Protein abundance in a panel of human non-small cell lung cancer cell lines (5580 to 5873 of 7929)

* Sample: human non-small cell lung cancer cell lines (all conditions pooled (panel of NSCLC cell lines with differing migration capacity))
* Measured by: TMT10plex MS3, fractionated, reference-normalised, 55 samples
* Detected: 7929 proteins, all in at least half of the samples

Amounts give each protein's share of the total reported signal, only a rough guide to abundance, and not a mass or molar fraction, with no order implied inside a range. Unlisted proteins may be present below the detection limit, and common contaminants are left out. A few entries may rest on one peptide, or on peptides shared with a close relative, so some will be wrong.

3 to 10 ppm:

| gene name | protein |
| --- | --- |
| AASS | Alpha-aminoadipic semialdehyde synthase, mitochondrial |
| ABCC4 | ATP-binding cassette sub-family C member 4 |
| ABRAXAS1 | BRCA1-A complex subunit Abraxas 1 |
| ACTG2 | Actin, gamma-enteric smooth muscle |
| ADAM15 | Disintegrin and metalloproteinase domain-containing protein 15 |
| ADAM17 | Disintegrin and metalloproteinase domain-containing protein 17 |
| ADGRF1 | Adhesion G-protein coupled receptor F1 |
| AGPAT5 | 1-acyl-sn-glycerol-3-phosphate acyltransferase epsilon |
| AK6 | Adenylate kinase isoenzyme 6 |
| ALG5 | Dolichyl-phosphate beta-glucosyltransferase |
| ALKBH3 | Alpha-ketoglutarate-dependent dioxygenase alkB homolog 3 |
| ANK2 | Ankyrin-2 |
| ANKIB1 | Ankyrin repeat and IBR domain-containing protein 1 |
| APOE | Apolipoprotein E |
| ARFRP1 | ADP-ribosylation factor-related protein 1 |
| ARHGAP32 | Rho GTPase-activating protein 32 |
| ARHGEF17 | Rho guanine nucleotide exchange factor 17 |
| ATG101 | Autophagy-related protein 101 |
| ATP11C | Phospholipid-transporting ATPase IG |
| ATP6V0D2 | V-type proton ATPase subunit d 2 |
| ATR | Serine/threonine-protein kinase ATR |
| ATRN | Attractin |
| AXL | Tyrosine-protein kinase receptor UFO |
| BANP | Protein BANP |
| BARD1 | BRCA1-associated RING domain protein 1 |
| BCAP29 | B-cell receptor-associated protein 29 |
| BCL2L13 | Bcl-2-like protein 13 |
| BHLHE40 | Class E basic helix-loop-helix protein 40 |
| BICRA | BRD4-interacting chromatin-remodeling complex-associated protein |
| BID | BH3-interacting domain death agonist |
| BPNT2 | Golgi-resident adenosine 3',5'-bisphosphate 3'-phosphatase |
| BRAF | Serine/threonine-protein kinase B-raf |
| BRD9 | Bromodomain-containing protein 9 |
| BRPF1 | Peregrin |
| C2orf76 | UPF0538 protein C2orf76 |
| C3orf38 | Uncharacterized protein C3orf38 |
| C4A | Complement C4-A |
| CADM4 | Cell adhesion molecule 4 |
| CARD11 | Caspase recruitment domain-containing protein 11 |
| CASTOR2 | Cytosolic arginine sensor for mTORC1 subunit 2 |
| CBX6 | Chromobox protein homolog 6 |
| CCDC88C | Protein Daple |
| CCDC92 | Coiled-coil domain-containing protein 92 |
| CDAN1 | Codanin-1 |
| CDC20 | Cell division cycle protein 20 homolog |
| CDH11 | Cadherin-11 |
| CELSR1 | Cadherin EGF LAG seven-pass G-type receptor 1 |
| CEP135 | Centrosomal protein of 135 kDa |
| CEP290 | Centrosomal protein of 290 kDa |
| CEP78 | Centrosomal protein of 78 kDa |
| CFH | Complement factor H |
| CHCHD6 | MICOS complex subunit MIC25 |
| CHKA | Choline kinase alpha |
| CHMP6 | Charged multivesicular body protein 6 |
| CHST14 | Carbohydrate sulfotransferase 14 |
| CIAO3 | Cytosolic iron-sulfur assembly component 3 |
| CINP | Cyclin-dependent kinase 2-interacting protein |
| CMTR2 | Cap-specific mRNA (nucleoside-2'-O-)-methyltransferase 2 |
| CNN1 | Calponin-1 |
| CNOT6L | CCR4-NOT transcription complex subunit 6-like |
| CNOT8 | CCR4-NOT transcription complex subunit 8 |
| CNTNAP3B | Contactin-associated protein-like 3B |
| COMMD7 | COMM domain-containing protein 7 |
| COQ6 | Ubiquinone biosynthesis monooxygenase COQ6, mitochondrial |
| COX20 | Cytochrome c oxidase assembly protein COX20, mitochondrial |
| CPEB2 | Cytoplasmic polyadenylation element-binding protein 2 |
| CPQ | Carboxypeptidase Q |
| CRADD | Death domain-containing protein CRADD |
| CST6 | Cystatin-M |
| CTU1 | Cytoplasmic tRNA 2-thiolation protein 1 |
| CYP51A1 | Lanosterol 14-alpha demethylase |
| DAB2IP | Disabled homolog 2-interacting protein |
| DCAF16 | DDB1- and CUL4-associated factor 16 |
| DCP1B | mRNA-decapping enzyme 1B |
| DDRGK1 | DDRGK domain-containing protein 1 |
| DGLUCY | D-glutamate cyclase, mitochondrial |
| DOCK10 | Dedicator of cytokinesis protein 10 |
| DTWD2 | tRNA-uridine aminocarboxypropyltransferase 2 |
| EAPP | E2F-associated phosphoprotein |
| ECM1 | Extracellular matrix protein 1 |
| EDEM3 | ER degradation-enhancing alpha-mannosidase-like protein 3 |
| EEF1AKMT1 | EEF1A lysine methyltransferase 1 |
| EEF1AKMT2 | EEF1A lysine methyltransferase 2 |
| EI24 | Etoposide-induced protein 2.4 homolog |
| EIF4EBP1 | Eukaryotic translation initiation factor 4E-binding protein 1 |
| ELF3 | ETS-related transcription factor Elf-3 |
| ELMOD2 | ELMO domain-containing protein 2 |
| EPG5 | Ectopic P granules protein 5 homolog |
| EPHB2 | Ephrin type-B receptor 2 |
| ETNK1 | Ethanolamine kinase 1 |
| FBP2 | Fructose-1,6-bisphosphatase isozyme 2 |
| FCHSD1 | F-BAR and double SH3 domains protein 1 |
| FCHSD2 | F-BAR and double SH3 domains protein 2 |
| FCSK | L-fucose kinase |
| FER | Tyrosine-protein kinase Fer |
| FGD5 | FYVE, RhoGEF and PH domain-containing protein 5 |
| FOXC1 | Forkhead box protein C1 |
| FOXO3 | Forkhead box protein O3 |
| GAB1 | GRB2-associated-binding protein 1 |
| GALNT10 | Polypeptide N-acetylgalactosaminyltransferase 10 |
| GALNT6 | Polypeptide N-acetylgalactosaminyltransferase 6 |
| GCFC2 | Intron Large complex component GCFC2 |
| GDAP1 | Ganglioside-induced differentiation-associated protein 1 |
| GLMP | Glycosylated lysosomal membrane protein |
| GPBP1 | Vasculin |
| GPNMB | Transmembrane glycoprotein NMB |
| GSTM4 | Glutathione S-transferase Mu 4 |
| GUSB | Beta-glucuronidase |
| HAUS2 | HAUS augmin-like complex subunit 2 |
| HDAC8 | Histone deacetylase 8 |
| HIF1AN | Hypoxia-inducible factor 1-alpha inhibitor |
| HLA-B | HLA class I histocompatibility antigen, B alpha chain |
| HMG20B | SWI/SNF-related matrix-associated actin-dependent regulator of chromatin subfamily E member 1-related |
| HOMER1 | Homer protein homolog 1 |
| HPS5 | BLOC-2 complex member HPS5 |
| IFT122 | Intraflagellar transport protein 122 homolog |
| IFT172 | Intraflagellar transport protein 172 homolog |
| IFT43 | Intraflagellar transport protein 43 homolog |
| IGSF3 | Immunoglobulin superfamily member 3 |
| INTS15 | Integrator complex subunit 15 |
| ISG20 | Interferon-stimulated gene 20 kDa protein |
| JMY | Junction-mediating and -regulatory protein |
| JTB | Protein JTB |
| JUN | Transcription factor Jun |
| KCTD1 | BTB/POZ domain-containing protein KCTD1 |
| KDM5B | Lysine-specific demethylase 5B |
| KDM6A | Lysine-specific demethylase 6A |
| KGD4 | Alpha-ketoglutarate dehydrogenase component 4 |
| KIDINS220 | Kinase D-interacting substrate of 220 kDa |
| KIF1A | Kinesin-like protein KIF1A |
| KRIT1 | Krev interaction trapped protein 1 |
| KXD1 | KxDL motif-containing protein 1 |
| L3MBTL3 | Lethal(3)malignant brain tumor-like protein 3 |
| LAMTOR4 | Ragulator complex protein LAMTOR4 |
| LIAS | Lipoyl synthase, mitochondrial |
| LNPK | Endoplasmic reticulum junction formation protein lunapark |
| LSM14A | Protein LSM14 homolog A |
| LYRM1 | LYR motif-containing protein 1 |
| LYRM2 | LYR motif-containing protein 2 |
| MAD2L1BP | MAD2L1-binding protein |
| MAD2L2 | Mitotic spindle assembly checkpoint protein MAD2B |
| MAF1 | Repressor of RNA polymerase III transcription MAF1 homolog |
| MAGI1 | Membrane-associated guanylate kinase, WW and PDZ domain-containing protein 1 |
| MAGT1 | Dolichyl-diphosphooligosaccharide--protein glycosyltransferase subunit MAGT1 |
| MALSU1 | Mitochondrial assembly of ribosomal large subunit protein 1 |
| MBLAC2 | Acyl-coenzyme A thioesterase MBLAC2 |
| MCL1 | Induced myeloid leukemia cell differentiation protein Mcl-1 |
| MEA1 | Male-enhanced antigen 1 |
| MFSD10 | Major facilitator superfamily domain-containing protein 10 |
| MIA2 | Melanoma inhibitory activity protein 2 |
| MITD1 | MIT domain-containing protein 1 |
| MLLT1 | Protein ENL |
| MMGT1 | ER membrane protein complex subunit 5 |
| MRM2 | rRNA methyltransferase 2, mitochondrial |
| MRPL35 | Large ribosomal subunit protein bL35m |
| MRPS18A | Large ribosomal subunit protein mL66 |
| MRPS24 | Small ribosomal subunit protein uS3m |
| MTPN | Myotrophin |
| MTRF1 | Peptide chain release factor 1, mitochondrial |
| NAA16 | N-alpha-acetyltransferase 16, NatA auxiliary subunit |
| NAA38 | N-alpha-acetyltransferase 38, NatC auxiliary subunit |
| NDOR1 | NADPH-dependent diflavin oxidoreductase 1 |
| NDUFC2-KCTD14 | NADH dehydrogenase [ubiquinone] 1 subunit C2, isoform 2 |
| NDUFV3 | NADH dehydrogenase [ubiquinone] flavoprotein 3, mitochondrial |
| NGRN | Neugrin |
| NKAPL | NKAP-like protein |
| NKX2-4 | Homeobox protein Nkx-2.4 |
| NPNT | Nephronectin |
| NRBP2 | Nuclear receptor-binding protein 2 |
| NSMAF | Protein FAN |
| NT5C | 5'(3')-deoxyribonucleotidase, cytosolic type |
| ODF2 | Outer dense fiber protein 2 |
| OGFOD3 | 2-oxoglutarate and iron-dependent oxygenase domain-containing protein 3 |
| OSBPL5 | Oxysterol-binding protein-related protein 5 |
| P2RX4 | P2X purinoceptor 4 |
| PARP2 | Poly [ADP-ribose] polymerase 2 |
| PBLD | Phenazine biosynthesis-like domain-containing protein |
| PCOLCE | Procollagen C-endopeptidase enhancer 1 |
| PHYKPL | 5-phosphohydroxy-L-lysine phospho-lyase |
| PICK1 | PRKCA-binding protein |
| PLAUR | Urokinase plasminogen activator surface receptor |
| PLBD1 | Phospholipase B-like 1 |
| PLCB4 | 1-phosphatidylinositol 4,5-bisphosphate phosphodiesterase beta-4 |
| PLCD1 | 1-phosphatidylinositol 4,5-bisphosphate phosphodiesterase delta-1 |
| PLEK2 | Pleckstrin-2 |
| PNPLA8 | Calcium-independent phospholipase A2-gamma |
| POGK | Pogo transposable element with KRAB domain |
| PPARD | Peroxisome proliferator-activated receptor delta |
| PPM1H | Protein phosphatase 1H |
| PPP1R13B | Apoptosis-stimulating of p53 protein 1 |
| PRKAR2B | cAMP-dependent protein kinase type II-beta regulatory subunit |
| PRKD1 | Serine/threonine-protein kinase D1 |
| PRMT6 | Protein arginine N-methyltransferase 6 |
| PRR12 | Proline-rich protein 12 |
| PRR14L | Protein PRR14L |
| PRR36 | Proline-rich protein 36 |
| PTEN | Phosphatidylinositol 3,4,5-trisphosphate 3-phosphatase and dual-specificity protein phosphatase PTEN |
| PTPRJ | Receptor-type tyrosine-protein phosphatase eta |
| PTX3 | Pentraxin-related protein PTX3 |
| PYGO2 | Pygopus homolog 2 |
| RAB24 | Ras-related protein Rab-24 |
| RAB3IP | Rab-3A-interacting protein |
| RAD51C | DNA repair protein RAD51 homolog 3 |
| RASSF8 | Ras association domain-containing protein 8 |
| RBM41 | RNA-binding protein 41 |
| RDH10 | Retinol dehydrogenase 10 |
| RETSAT | All-trans-retinol 13,14-reductase |
| RFX7 | DNA-binding protein RFX7 |
| RIC8B | Chaperone Ric-8B |
| RLIM | E3 ubiquitin-protein ligase RLIM |
| RNF169 | E3 ubiquitin-protein ligase RNF169 |
| RNF216 | E3 ubiquitin-protein ligase RNF216 |
| RNF220 | E3 ubiquitin-protein ligase RNF220 |
| RNF25 | E3 ubiquitin-protein ligase RNF25 |
| RNF41 | E3 ubiquitin-protein ligase NRDP1 |
| ROBO1 | Roundabout homolog 1 |
| RPL36AL | Ribosomal protein eL42-like |
| RPS19BP1 | Active regulator of SIRT1 |
| RWDD1 | RWD domain-containing protein 1 |
| SBF2 | Myotubularin-related protein 13 |
| SCNM1 | Sodium channel modifier 1 |
| SCOC | Short coiled-coil protein |
| SDC1 | Syndecan-1 |
| SGPP1 | Sphingosine-1-phosphate phosphatase 1 |
| SH2D3A | SH2 domain-containing protein 3A |
| SH3RF1 | E3 ubiquitin-protein ligase SH3RF1 |
| SHANK2 | SH3 and multiple ankyrin repeat domains protein 2 |
| SIAE | Sialate O-acetylesterase |
| SINHCAF | SIN3-HDAC complex-associated factor |
| SLAIN1 | SLAIN motif-containing protein 1 |
| SLC27A2 | Long-chain fatty acid transport protein 2 |
| SLFN11 | Schlafen family member 11 |
| SLIT2 | Slit homolog 2 protein |
| SLMAP | Sarcolemmal membrane-associated protein |
| SMCR8 | Guanine nucleotide exchange protein SMCR8 |
| SNUPN | Snurportin-1 |
| SNX11 | Sorting nexin-11 |
| SNX21 | Sorting nexin-21 |
| SOS2 | Son of sevenless homolog 2 |
| SPC24 | Kinetochore protein Spc24 |
| SPTSSA | Serine palmitoyltransferase small subunit A |
| SPTY2D1 | Protein SPT2 homolog |
| SRR | Serine racemase |
| SS18 | Protein SSXT |
| SSH1 | Protein phosphatase Slingshot homolog 1 |
| STEAP3 | Metalloreductase STEAP3 |
| STIM1 | Stromal interaction molecule 1 |
| STK11IP | Serine/threonine-protein kinase 11-interacting protein |
| STON2 | Stonin-2 |
| SULT1A4 | Sulfotransferase 1A4 |
| SUN2 | SUN domain-containing protein 2 |
| SUOX | Sulfite oxidase, mitochondrial |
| TAF1C | TATA box-binding protein-associated factor RNA polymerase I subunit C |
| TANGO2 | Transport and Golgi organization protein 2 homolog |
| TBC1D8B | TBC1 domain family member 8B |
| TCEA3 | Transcription elongation factor A protein 3 |
| TCEAL8 | Transcription elongation factor A protein-like 8 |
| TDG | G/T mismatch-specific thymine DNA glycosylase |
| THEMIS2 | Protein THEMIS2 |
| TIMM29 | Mitochondrial import inner membrane translocase subunit Tim29 |
| TIMP1 | Metalloproteinase inhibitor 1 |
| TMEM205 | Transmembrane protein 205 |
| TMEM63A | Mechanosensitive cation channel TMEM63A |
| TMOD1 | Tropomodulin-1 |
| TMTC3 | Protein O-mannosyl-transferase TMTC3 |
| TRAF3 | TNF receptor-associated factor 3 |
| TRAF3IP1 | TRAF3-interacting protein 1 |
| TRIM11 | E3 ubiquitin-protein ligase TRIM11 |
| TRIM38 | E3 ubiquitin-protein ligase TRIM38 |
| TRMT10A | tRNA methyltransferase 10 homolog A |
| TSEN15 | tRNA-splicing endonuclease subunit Sen15 |
| TTC14 | Tetratricopeptide repeat protein 14 |
| TTC17 | Tetratricopeptide repeat protein 17 |
| TTK | Dual specificity protein kinase TTK |
| TUBGCP5 | Gamma-tubulin complex component 5 |
| USP32 | Ubiquitin carboxyl-terminal hydrolase 32 |
| USP43 | Ubiquitin carboxyl-terminal hydrolase 43 |
| WBP2 | WW domain-binding protein 2 |
| WDR24 | GATOR2 complex protein WDR24 |
| WDR54 | WD repeat-containing protein 54 |
| WDR59 | GATOR2 complex protein WDR59 |
| XPC | DNA repair protein complementing XP-C cells |
| YOD1 | Ubiquitin thioesterase OTU1 |
| ZBTB1 | Zinc finger and BTB domain-containing protein 1 |
| ZBTB7A | Zinc finger and BTB domain-containing protein 7A |
| ZDHHC5 | Palmitoyltransferase ZDHHC5 |
| ZFHX3 | Zinc finger homeobox protein 3 |
| ZFP36L1 | mRNA decay activator protein ZFP36L1 |
| ZFP64 | Zinc finger protein 64 |
| ZMIZ2 | Zinc finger MIZ domain-containing protein 2 |
| ZNF516 | Zinc finger protein 516 |
| ZNF574 | Zinc finger protein 574 |
| ZNHIT3 | Zinc finger HIT domain-containing protein 3 |
| ZNRF2 | E3 ubiquitin-protein ligase ZNRF2 |